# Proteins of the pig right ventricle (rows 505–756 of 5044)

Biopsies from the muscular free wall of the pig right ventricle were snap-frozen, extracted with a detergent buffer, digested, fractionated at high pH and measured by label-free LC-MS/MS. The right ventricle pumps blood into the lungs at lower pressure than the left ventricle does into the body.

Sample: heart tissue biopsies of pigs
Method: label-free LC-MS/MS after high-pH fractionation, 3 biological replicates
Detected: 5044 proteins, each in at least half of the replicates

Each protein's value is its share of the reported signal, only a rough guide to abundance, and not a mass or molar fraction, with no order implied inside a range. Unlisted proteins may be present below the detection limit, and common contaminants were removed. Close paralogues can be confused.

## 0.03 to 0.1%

| Symbol | Protein id | Name |
| --- | --- | --- |
| AKR1A1 | ENSSSCP00000020540 | aldo-keto reductase family 1, member A1 (aldehyde reductase) |
| ENSSSCG00000006395 | ENSSSCP00000006818 | transgelin 2 |
| ENSSSCG00000022990 | ENSSSCP00000019465 | Uncharacterized protein |
| EPB41L2 | ENSSSCP00000004533 | Uncharacterized protein |
| EPHX1 | ENSSSCP00000011571 | Sus scrofa epoxide hydrolase 1, microsomal (xenobiotic) (EPHX1), mRNA. |
| H3-3A | Q71LE2 | Histone H3.3 |
| MYL1 | ENSSSCP00000017116 | myosin light chain 1/3, skeletal muscle isoform |
| RPS16 | ENSSSCP00000027401 | 40S ribosomal protein S16 |
| RPS2E | ENSSSCP00000024145 | ribosomal protein S2 |
| SLC25A13 | ENSSSCP00000016263 | solute carrier family 25 (aspartate/glutamate carrier), member 13 |
| SMPX | ENSSSCP00000024817 | Sus scrofa small muscle protein, X-linked (SMPX), mRNA. |

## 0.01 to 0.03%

| Gene | Accession | Protein |
| --- | --- | --- |
| ABCB6 | ENSSSCP00000017173 | ATP-binding cassette, sub-family B (MDR/TAP), member 6 |
| ABLIM1 | ENSSSCP00000011348 | actin binding LIM protein 1 |
| ACSF3 | ENSSSCP00000024486 | acyl-CoA synthetase family member 3 |
| ACSS2 | ENSSSCP00000007758 | acyl-CoA synthetase short-chain family member 2 |
| ACTR1A | F2Z5G5 | Alpha-centractin |
| ACTR2 | ENSSSCP00000008921 | Sus scrofa ARP2 actin-related protein 2 homolog (yeast) (ACTR2), mRNA. |
| ADPRHL1 | ENSSSCP00000025154 | ADP-ribosylhydrolase like 1 |
| AHCY | ENSSSCP00000007750 | Sus scrofa adenosylhomocysteinase (AHCY), mRNA. |
| AKAP12 | ENSSSCP00000004420 | A kinase (PRKA) anchor protein 12 |
| ALDH9A1 | ENSSSCP00000006743 | aldehyde dehydrogenase 9 family, member A1 |
| ANXA7 | ENSSSCP00000022621 | annexin A7 |
| APOA4 | ENSSSCP00000015992 | apolipoprotein A-IV |
| APOO | ENSSSCP00000012959 | apolipoprotein O |
| ARL6IP5 | ENSSSCP00000012264 | Sus scrofa ADP-ribosylation-like factor 6 interacting protein 5 (ARL6IP5), mRNA. |
| ARVCF | ENSSSCP00000010806 | armadillo repeat gene deleted in velocardiofacial syndrome |
| ATAD1 | ENSSSCP00000011127 | ATPase family, AAA domain containing 1 |
| BAG3 | ENSSSCP00000011385 | BCL2-associated athanogene 3 |
| BCAP31 | ENSSSCP00000029439 | B-cell receptor-associated protein 31 |
| BCL2L13 | ENSSSCP00000021882 | BCL2-like 13 (apoptosis facilitator) |
| BLVRB | ENSSSCP00000026357 | biliverdin reductase B (flavin reductase (NADPH)) |
| BSG | ENSSSCP00000020663 | basigin (Ok blood group) |
| C14orf166 | ENSSSCP00000005407 | chromosome 14 open reading frame 166 |
| CA1 | ENSSSCP00000006552 | carbonic anhydrase I |
| CA2 | ENSSSCP00000006550 | carbonic anhydrase II |
| CAP1 | ENSSSCP00000003976 | CAP, adenylate cyclase-associated protein 1 (yeast) |
| CAP2 | ENSSSCP00000001139 | Adenylyl cyclase-associated protein |
| CAPN1 | ENSSSCP00000013824 | Calpain-1 catalytic subunit |
| CBR4 | ENSSSCP00000010376 | carbonyl reductase 4 |
| CDC37 | ENSSSCP00000014507 | Sus scrofa cell division cycle 37 homolog (S. cerevisiae) (CDC37), mRNA. |
| CDC42 | ENSSSCP00000003820 | Sus scrofa cell division cycle 42 (GTP binding protein, 25kDa) (CDC42), mRNA. |
| CKAP4 | ENSSSCP00000000178 | cytoskeleton-associated protein 4 |
| CLIP1 | ENSSSCP00000010455 | CAP-GLY domain containing linker protein 1 |
| COPA | ENSSSCP00000006809 | coatomer protein complex, subunit alpha |
| COPS4 | A7Y521 | COP9 signalosome complex subunit 4 |
| COQ5 | ENSSSCP00000010569 | coenzyme Q5 homolog, methyltransferase (S. cerevisiae) |
| CSRP1 | ENSSSCP00000024864 | cysteine and glycine-rich protein 1 |
| CTNND1 | ENSSSCP00000014004 | catenin (cadherin-associated protein), delta 1 |
| DARS | ENSSSCP00000016631 | aspartyl-tRNA synthetase |
| DDX1 | ENSSSCP00000009188 | Uncharacterized protein |
| DHDH | ENSSSCP00000003425 | Sus scrofa dimeric dihydrodiol dehydrogenase (SUS2DD), mRNA. |
| DNM1L | ENSSSCP00000026598 |  |
| DYSF | ENSSSCP00000008874 |  |
| EEA1 | ENSSSCP00000000975 | early endosome antigen 1 |
| EHD4 | ENSSSCP00000022034 | EH-domain containing 4 |
| EIF3A | ENSSSCP00000011378 | eukaryotic translation initiation factor 3, subunit A |
| EIF4A2 | ENSSSCP00000012574 | Sus scrofa eukaryotic translation initiation factor 4A2 (EIF4A2), mRNA. |
| ELOC | ENSSSCP00000006587 | transcription elongation factor B (SIII), polypeptide 1 (15kDa, elongin C) |
| ENDOG | ENSSSCP00000006065 | endonuclease G |
| ENO2 | ENSSSCP00000021806 | enolase 2 (gamma, neuronal) |
| ENSSSCG00000000377 | ENSSSCP00000000397 | Uncharacterized protein |
| ENSSSCG00000000430 | ENSSSCP00000025629 | Uncharacterized protein |
| ENSSSCG00000002351 | ENSSSCP00000002550 | Uncharacterized protein |
| ENSSSCG00000002538 | ENSSSCP00000002746 |  |
| ENSSSCG00000004735 | ENSSSCP00000005105 |  |
| ENSSSCG00000005422 | ENSSSCP00000005817 | nipsnap homolog 3A (C. elegans) |
| ENSSSCG00000005826 | ENSSSCP00000006234 | phosphohistidine phosphatase 1 |
| ENSSSCG00000006260 | ENSSSCP00000006673 | Uncharacterized protein |
| ENSSSCG00000006669 | ENSSSCP00000007112 | histone cluster 2, H2ac |
| ENSSSCG00000008046 | ENSSSCP00000008594 | phosphoglycolate phosphatase |
| ENSSSCG00000010001 | ENSSSCP00000010673 | up-regulated during skeletal muscle growth 5 homolog (mouse) |
| ENSSSCG00000011764 | ENSSSCP00000012534 | NADH dehydrogenase (ubiquinone) 1 beta subcomplex, 5, 16kDa |
| ENSSSCG00000012274 | ENSSSCP00000013062 | NADH dehydrogenase (ubiquinone) 1 beta subcomplex, 11, 17.3kDa |
| ENSSSCG00000013542 | ENSSSCP00000014388 | caseinolytic mitochondrial matrix peptidase proteolytic subunit |
| ENSSSCG00000013607 | ENSSSCP00000014461 | Uncharacterized protein |
| ENSSSCG00000013889 | ENSSSCP00000014769 | ribosomal protein L18a |
| ENSSSCG00000015103 | ENSSSCP00000016026 | ribosomal protein S25 |
| ENSSSCG00000017267 | ENSSSCP00000018294 |  |
| ENSSSCG00000017383 | ENSSSCP00000018417 | amine oxidase, copper containing 3 |
| ENSSSCG00000017783 | ENSSSCP00000018841 | myosin XVIIIA |
| ENSSSCG00000020775 | ENSSSCP00000026778 | Uncharacterized protein |
| ENSSSCG00000021632 | ENSSSCP00000019219 | VAMP (vesicle-associated membrane protein)-associated protein A, 33kDa |
| ENSSSCG00000022174 | ENSSSCP00000027933 | Uncharacterized protein |
| ENSSSCG00000024638 | ENSSSCP00000022269 |  |
| ENSSSCG00000024692 | ENSSSCP00000023115 | ribosome binding protein 1 |
| ENSSSCG00000026558 | ENSSSCP00000026789 | Uncharacterized protein |
| ENSSSCG00000027658 | ENSSSCP00000022193 | Uncharacterized protein |
| ENSSSCG00000027757 | ENSSSCP00000021929 | fission 1 (mitochondrial outer membrane) homolog (S. cerevisiae) |
| ENSSSCG00000028800 | ENSSSCP00000020794 | Uncharacterized protein |
| ENSSSCG00000029337 | ENSSSCP00000021984 | Uncharacterized protein |
| ENSSSCG00000029802 | ENSSSCP00000019379 |  |
| ENSSSCG00000029846 | ENSSSCP00000022567 | Uncharacterized protein |
| ENSSSCG00000030023 | ENSSSCP00000019707 | histone cluster 1, H1b |
| ENSSSCG00000030072 | ENSSSCP00000022037 |  |
| ENSSSCG00000030265 | ENSSSCP00000024448 | Uncharacterized protein |
| ENSSSCG00000030295 | ENSSSCP00000024537 | Uncharacterized protein |
| ENSSSCG00000030364 | ENSSSCP00000024999 | ethylmalonic encephalopathy 1 |
| ENSSSCG00000030385 | ENSSSCP00000027363 | Uncharacterized protein |
| ENSSSCP00000017344 | ENSSSCP00000017344 | septin 2 |
| F2 | ENSSSCP00000014081 | coagulation factor II (thrombin) |
| FAM129A | ENSSSCP00000016504 | family with sequence similarity 129, member A |
| FBN1 | ENSSSCP00000005017 |  |
| FHL2 | ENSSSCP00000008698 | four and a half LIM domains 2 |
| FKBP4 | ENSSSCP00000000791 | FK506 binding protein 4, 59kDa |
| FN1 | ENSSSCP00000017132 | fibronectin 1 |
| FNBP1L | ENSSSCP00000007349 | formin binding protein 1-like |
| GALK1 | ENSSSCP00000018226 | galactokinase 1 |
| GANAB | ENSSSCP00000025647 | glucosidase, alpha |
| GAPDHS | ENSSSCP00000003110 | glyceraldehyde-3-phosphate dehydrogenase, spermatogenic |
| GCDH | ENSSSCP00000014599 | Uncharacterized protein |
| GDI1 | ENSSSCP00000020252 | GDP dissociation inhibitor 1 |
| GSTO1 | Q9N1F5 | Glutathione S-transferase omega-1 |
| H1FX | ENSSSCP00000012377 | H1 histone family, member X |
| HIBCH | ENSSSCP00000017003 |  |
| HIP1 | ENSSSCP00000008224 | huntingtin interacting protein 1 |
| HMGB2 | ENSSSCP00000010363 | Sus scrofa high mobility group box 2 (HMGB2), mRNA. |
| HNRNPA3 | ENSSSCP00000016940 | heterogeneous nuclear ribonucleoprotein A3 |
| HNRNPD | ENSSSCP00000009863 | heterogeneous nuclear ribonucleoprotein D (AU-rich element RNA binding protein 1, 37kDa) |
| HNRNPH1 | ENSSSCP00000014909 | heterogeneous nuclear ribonucleoprotein H1 (H) |
| HP1BP3 | ENSSSCP00000003811 | heterochromatin protein 1, binding protein 3 |
| HSD17B4 | ENSSSCP00000022446 | hydroxysteroid (17-beta) dehydrogenase 4 |
| HSD17B8 | ENSSSCP00000030579 | Sus scrofa hydroxysteroid (17-beta) dehydrogenase 8 (HSD17B8), mRNA. |
| HUWE1 | ENSSSCP00000019874 | HECT, UBA and WWE domain containing 1, E3 ubiquitin protein ligase |
| IBA57 | ENSSSCP00000014873 | IBA57, iron-sulfur cluster assembly homolog (S. cerevisiae) |
| ILF3 | ENSSSCP00000029712 | interleukin enhancer binding factor 3, 90kDa |
| IMPA1 | ENSSSCP00000027371 | inositol(myo)-1(or 4)-monophosphatase 1 |
| IMPDH2 | ENSSSCP00000012125 | IMP (inosine 5-monophosphate) dehydrogenase 2 |
| ITIH1 | ENSSSCP00000012202 | Uncharacterized protein |
| ITIH2 | ENSSSCP00000011867 | Inter-alpha-trypsin inhibitor heavy chain H2 |
| JUP | ENSSSCP00000018469 | Sus scrofa junction plakoglobin (JUP), mRNA. |
| KHDRBS1 | ENSSSCP00000025836 |  |
| KHSRP | ENSSSCP00000014384 | KH-type splicing regulatory protein |
| KYAT3 | ENSSSCP00000007383 | cysteine conjugate-beta lyase 2 |
| LAMA2 | ENSSSCP00000004541 |  |
| LAMA4 | ENSSSCP00000004775 | Uncharacterized protein |
| LAMB2 | ENSSSCP00000012130 | laminin, beta 2 (laminin S) |
| LMNB2 | ENSSSCP00000021598 | lamin B2 |
| LRPAP1 | ENSSSCP00000009276 | Sus scrofa low density lipoprotein receptor-related protein associated protein 1 (LRPAP1), mRNA. |
| LTA4H | ENSSSCP00000000954 | Sus scrofa leukotriene A4 hydrolase (LTA4H), mRNA. |
| MACF1 | ENSSSCP00000003959 | microtubule-actin crosslinking factor 1 |
| MANF | ENSSSCP00000012173 | Mesencephalic astrocyte-derived neurotrophic factor |
| MAOB | ENSSSCP00000028353 | monoamine oxidase B |
| MAP1B | ENSSSCP00000017984 | microtubule-associated protein 1B |
| MATR3 | ENSSSCP00000015258 | matrin 3 |
| MAVS | ENSSSCP00000007605 | mitochondrial antiviral signaling protein |
| MCEE | ENSSSCP00000005216 | methylmalonyl CoA epimerase |
| MIF | P80928 | Macrophage migration inhibitory factor |
| MPP7 | ENSSSCP00000011806 | membrane protein, palmitoylated 7 (MAGUK p55 subfamily member 7) |
| MTCH2 | ENSSSCP00000014060 | mitochondrial carrier 2 |
| MYO1C | ENSSSCP00000023920 | myosin IC |
| MYOT | ENSSSCP00000015237 | myotilin |
| MYPN | ENSSSCP00000023816 | Uncharacterized protein |
| NAMPT | Q52I78 | Nicotinamide phosphoribosyltransferase |
| NAP1L4 | ENSSSCP00000013667 | nucleosome assembly protein 1-like 4 |
| NAXD | ENSSSCP00000026951 | Sus scrofa carbohydrate kinase domain containing (CARKD), transcript variant 1, mRNA. |
| NAXE | ENSSSCP00000006906 | Sus scrofa apolipoprotein A-I binding protein (APOA1BP), mRNA. |
| NDUFB8 | ENSSSCP00000006577 | Sus scrofa NADH dehydrogenase (ubiquinone) 1 beta subcomplex, 8, 19kDa (NDUFB8), nuclear gene encoding mitochondrial protein, mRNA. |
| NES | ENSSSCP00000025811 | Uncharacterized protein |
| NID2 | ENSSSCP00000005408 | nidogen 2 (osteonidogen) |
| NPG1 | ENSSSCP00000027630 | Sus scrofa protegrin 3 (NPG3), mRNA. |
| NRAP | ENSSSCP00000011336 | nebulin-related anchoring protein |
| NSFL1C | ENSSSCP00000007652 | NSFL1 (p97) cofactor (p47) |
| NUMA1 | ENSSSCP00000015721 | nuclear mitotic apparatus protein 1 |
| OCIAD1 | ENSSSCP00000009413 | OCIA domain containing 1 |
| PALMD | ENSSSCP00000007329 | palmdelphin |
| PARP1 | ENSSSCP00000022104 | poly (ADP-ribose) polymerase 1 |
| PDP1 | ENSSSCP00000006519 | pyruvate dehyrogenase phosphatase catalytic subunit 1 |
| PGRMC1 | ENSSSCP00000013423 | Sus scrofa progesterone receptor membrane component 1 (PGRMC1), mRNA. |
| PHKA1 | ENSSSCP00000013207 |  |
| PKP2 | ENSSSCP00000000558 | plakophilin 2 |
| PLN | ENSSSCP00000004587 | Sus scrofa phospholamban (PLN), mRNA. |
| PLS3 | ENSSSCP00000013396 | plastin 3 |
| PPP1CA | ENSSSCP00000013730 | Sus scrofa protein phosphatase 1 catalytic subunit alpha isoform (LOC733611), mRNA. |
| PPP1R7 | ENSSSCP00000017350 | protein phosphatase 1, regulatory subunit 7 |
| PROB1 | ENSSSCP00000015262 | proline-rich basic protein 1 |
| PSMA2 | ENSSSCP00000020984 | Proteasome subunit alpha type |
| PSMA4 | ENSSSCP00000001911 | proteasome (prosome, macropain) subunit, alpha type, 4 |
| PSMA5 | ENSSSCP00000007285 | Sus scrofa proteasome (prosome, macropain) subunit, alpha type, 5 (PSMA5), mRNA. |
| PSMA6 | ENSSSCP00000002132 | Sus scrofa proteasome (prosome, macropain) subunit, alpha type, 6 (PSMA6), mRNA. |
| PSMA7 | ENSSSCP00000028149 | proteasome (prosome, macropain) subunit, alpha type, 7 |
| PSMB1 | ENSSSCP00000026229 | proteasome (prosome, macropain) subunit, beta type, 1 |
| PSMC1 | ENSSSCP00000002634 | proteasome (prosome, macropain) 26S subunit, ATPase, 1 |
| PSMC2 | ENSSSCP00000016354 | Uncharacterized protein |
| PSMC5 | P62197 | 26S proteasome regulatory subunit 8 |
| PSMC6 | ENSSSCP00000005416 | proteasome (prosome, macropain) 26S subunit, ATPase, 6 |
| PSMD11 | ENSSSCP00000018786 | proteasome (prosome, macropain) 26S subunit, non-ATPase, 11 |
| PSMD2 | ENSSSCP00000022604 | proteasome (prosome, macropain) 26S subunit, non-ATPase, 2 |
| PSMD3 | ENSSSCP00000018537 | Uncharacterized protein |
| PTGES2 | ENSSSCP00000006036 | prostaglandin E synthase 2 |
| PURA | ENSSSCP00000021811 | purine-rich element binding protein A |
| RAB1A | ENSSSCP00000008922 | RAB1A, member RAS oncogene family |
| RACK1 | P63246 | Small ribosomal subunit protein RACK1 |
| RANBP1 | ENSSSCP00000010810 | RAN binding protein 1 |
| RAP1A | ENSSSCP00000025441 |  |
| RHOC | ENSSSCP00000007228 | ras homolog family member C |
| RPL10A | ENSSSCP00000001676 | Sus scrofa ribosomal protein L10a (RPL10A), mRNA. |
| RPL10L | ENSSSCP00000005379 | ribosomal protein L10-like |
| RPL11 | ENSSSCP00000022003 | ribosomal protein L11 |
| RPL12 | ENSSSCP00000006012 | 60S ribosomal protein L12 |
| RPL13 | ENSSSCP00000027026 | ribosomal protein L13 |
| RPL13A | ENSSSCP00000003433 | Sus scrofa ribosomal protein L13a (RPL13A), transcript variant 1, mRNA. |
| RPL14 | ENSSSCP00000012018 | Sus scrofa ribosomal protein L14 (RPL14), mRNA. |
| RPL17 | ENSSSCP00000027325 | ribosomal protein L17 |
| RPL19 | ENSSSCP00000018556 |  |
| RPL26 | ENSSSCP00000020139 | ribosomal protein L26 |
| RPL27 | A1XQU5 | Large ribosomal subunit protein eL27 |
| RPL3 | ENSSSCP00000000093 | ribosomal protein L3 |
| RPL32 | ENSSSCP00000024411 | 60S ribosomal protein L32 |
| RPL35 | ENSSSCP00000005993 | Sus scrofa ribosomal protein L35 (RPL35), mRNA. |
| RPL35A | ENSSSCP00000020979 |  |
| RPL9 | ENSSSCP00000025904 | ribosomal protein L9 |
| RPN1 | ENSSSCP00000012376 | ribophorin I |
| RPS10 | ENSSSCP00000001659 | ribosomal protein S10 |
| RPS11 | ENSSSCP00000003432 | Sus scrofa ribosomal protein S11 (RPS11), mRNA. |
| RPS12 | P46405 | Small ribosomal subunit protein eS12 |
| RPS13 | ENSSSCP00000014220 | 40S ribosomal protein S13 |
| RPS20 | ENSSSCP00000006662 | ribosomal protein S20 |
| RPS3 | ENSSSCP00000015774 | ribosomal protein S3 |
| RPS5 | ENSSSCP00000004324 | ribosomal protein S5 |
| SARS | ENSSSCP00000007290 | seryl-tRNA synthetase |
| SERPINA3-1 | ENSSSCP00000002694 | Uncharacterized protein |
| SERPINH1 | ENSSSCP00000015778 | serpin peptidase inhibitor, clade H (heat shock protein 47), member 1, (collagen binding protein 1) |
| SET | ENSSSCP00000006060 |  |
| SGCG | ENSSSCP00000009899 |  |
| SH3BGR | ENSSSCP00000022596 | SH3 domain binding glutamate-rich protein |
| SIRT1 | ENSSSCP00000010911 | sirtuin 1 |
| SLC25A20 | ENSSSCP00000012119 | solute carrier family 25 (carnitine/acylcarnitine translocase), member 20 |
| SLIRP | ENSSSCP00000024715 | SRA stem-loop interacting RNA binding protein |
| SMARCA5 | ENSSSCP00000009652 | SWI/SNF related, matrix associated, actin dependent regulator of chromatin, subfamily a, member 5 |
| SOD1 | ENSSSCP00000026815 | Sus scrofa superoxide dismutase 1, soluble (SOD1), mRNA. |
| SORBS1 | ENSSSCP00000011181 | sorbin and SH3 domain containing 1 |
| Ssc.41914 | ENSSSCP00000015862 | Elongation factor 1-alpha |
| STAT1 | ENSSSCP00000017010 | Sus scrofa signal transducer and activator of transcription 1, 91kDa (STAT1), mRNA. |
| SYNCRIP | ENSSSCP00000004639 | synaptotagmin binding, cytoplasmic RNA interacting protein |
| TALDO1 | Q29593 | Transaldolase |
| TGFBI | ENSSSCP00000015228 | transforming growth factor, beta-induced, 68kDa |
| THNSL1 | ENSSSCP00000011807 | threonine synthase-like 1 (S. cerevisiae) |
| TIMM13 | ENSSSCP00000026964 | translocase of inner mitochondrial membrane 13 homolog (yeast) |
| TNS1 | ENSSSCP00000026158 | tensin 1 |
| TOMM70 | ENSSSCP00000012745 |  |
| TPR | ENSSSCP00000016515 | translocated promoter region, nuclear basket protein |
| TRAP1 | ENSSSCP00000008491 | TNF receptor-associated protein 1 |
| TRAPPC9 | ENSSSCP00000023241 | trafficking protein particle complex 9 |
| TXN | ENSSSCP00000005849 | Sus scrofa thioredoxin (TXN), mRNA. |
| TXNRD2 | ENSSSCP00000010804 | thioredoxin reductase 2 |
| UGP2 | ENSSSCP00000008931 | UDP-glucose pyrophosphorylase 2 |
| UNC45B | ENSSSCP00000018773 | unc-45 homolog B (C. elegans) |
| UQCR10 | ENSSSCP00000027187 | Sus scrofa ubiquinol-cytochrome c reductase complex 7.2 kDa protein (UQCR10), nuclear gene encoding mitochondrial protein, mRNA. |
| USO1 | ENSSSCP00000009573 | USO1 vesicle transport factor |
| USP5 | ENSSSCP00000000729 | ubiquitin specific peptidase 5 (isopeptidase T) |
| YBX3 | ENSSSCP00000026338 | Y box binding protein 3 |
| YWHAQ | ENSSSCP00000009207 | Uncharacterized protein |